C49F8.3 Domain of unknown function DB domain-containing protein in Caenorhabditis elegans

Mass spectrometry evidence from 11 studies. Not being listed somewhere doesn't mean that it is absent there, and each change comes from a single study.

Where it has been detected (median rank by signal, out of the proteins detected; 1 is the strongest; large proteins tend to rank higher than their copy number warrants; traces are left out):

whole animal: no. 1200 of 5000 (3 studies, 1200 to 3000)
whole body: no. 1400 of 5100 (3 studies, 1100 to 1400)
young adult: no. 1500 of 4900 (1 study)
L4 larva: no. 1100 of 1700 (1 study)
larva: no. 2200 of 3300 (1 study)
whole organism: no. 2600 of 4100 (2 studies, 1800 to 3400)

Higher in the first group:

daf-2(e1370) vs wild type, both at day 15 of adulthood [whole adult C. elegans worms]: 2.1x (n=4)
200 µg/mL silica nanoparticles vs water mock control [whole 4-day-old adult Caenorhabditis elegans EG1285 unc-47p::GFP GABAergic reporter worms]: 2.4x (n=6)
metformin (100 mM) vs untreated, in wild-type worms [whole wild-type Caenorhabditis elegans worms grown on E. coli]: 1.6x (n=3)

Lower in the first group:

day 5 vs day 1 of adulthood, wild type [whole adult C. elegans worms]: 1.7x (n=4)
day 15 vs day 1 of adulthood, wild type [whole adult C. elegans worms]: 3.6x (n=4)